Title: CACNG6 – Voltage-dependent calcium channel gamma-6 subunit in Homo sapiens

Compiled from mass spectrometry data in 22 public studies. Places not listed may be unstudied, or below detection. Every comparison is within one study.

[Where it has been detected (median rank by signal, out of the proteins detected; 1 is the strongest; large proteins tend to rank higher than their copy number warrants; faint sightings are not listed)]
• umbilical vein endothelial cells: rank 740 of 5600 (2 studies, 480 to 1000)
• MelJuSo cells: rank 900 of 6700 (1 study)
• skeletal muscle: rank 1200 of 3500 (2 studies, 980 to 1500)
• iPSC-derived microglia: rank 1600 of 5000 (2 studies, 580 to 2600)
• PSN1 cells: rank 2200 of 8900 (1 study)
• dermal fibroblasts: rank 2200 of 6100 (2 studies, 830 to 3600)
• pancreatic tumor: rank 5100 of 7600 (1 study)
• foreskin fibroblasts: rank 6100 of 8800 (1 study)

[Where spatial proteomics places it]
• nucleus (UniProt gives cell membrane): NCI-H2009 cells
• endoplasmic reticulum (UniProt gives cell membrane): SGBS adipocytes

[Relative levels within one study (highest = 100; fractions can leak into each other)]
• fractions of neural stem cells: cytosol 100, whole 85, nucleus 25

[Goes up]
• human Calu-3 lung adenocarcinoma cells | ancestral SARS-CoV-2 (7 days) vs UV-inactivated ancestral virus | 1.3× (n=3)
• human Calu-3 lung adenocarcinoma cells | alpha variant SARS-CoV-2 (7 days) vs not infected | 1.3× (n=3)
• human HEK293T cells | chronic heat stress 39 °C for 4 days vs 37 °C, wild type | 1.6× (n=3)
• human iPSC-derived microglia-like cells | 100 nM PTN vs untreated | 2.6× (n=4)
• human Ff-I01 iPSCs differentiated into hepatocyte-like cells in 2D culture | day 11 of differentiation vs day 0 iPSCs | 2× (n=3)
• human Ff-I01 iPSCs differentiated into hepatocyte-like cells in 2D culture | day 13 of differentiation vs day 0 iPSCs | 3.2× (n=3)
• human Ff-I01 iPSCs differentiated into hepatocyte-like cells in 2D culture | day 17 of differentiation vs day 0 iPSCs | 3.8× (n=2)
• human Ff-I01 iPSCs differentiated into hepatocyte-like cells in 2D culture | day 21 of differentiation vs day 0 iPSCs | 2.9× (n=3)
• human MCF-7 breast cancer cells FACS-sorted from 3D spheroids | co-culture with neural progenitor cells vs spheroids alone | 2.1× (n=4)

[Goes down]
• human RPE1 cells arrested in G1 with palbociclib | enlarged cells vs contact-inhibited cells, both in palbociclib for 6 days | 1.7× (n=3)

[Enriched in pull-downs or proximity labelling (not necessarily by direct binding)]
• streptavidin pull-downs of biotinylated proteins from human MRC-5/hTERT lung fibroblasts expressing TurboID fusions | IFNAR1-TurboID vs Lyn11-GFP-TurboID, both with IFN-α2 for 20 min | quantified only in IFNAR1 20 min (n=3)
• streptavidin pull-downs of biotinylated proteins from human MRC-5/hTERT lung fibroblasts expressing TurboID fusions | IFNAR1-TurboID vs Lyn11-GFP-TurboID, both with IFN-α2 for 60 min | quantified only in IFNAR1 60 min (n=3)

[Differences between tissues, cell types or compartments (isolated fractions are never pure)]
• Homo sapiens A549 cells | late vs early endosomes, infected without amphotericin B | 1.6× lower (n=3)
• human neural stem cells | nucleus vs whole cell input | 3.3× lower (n=4)
• human neural stem cells | nucleus vs cytosol | 4× lower (n=4)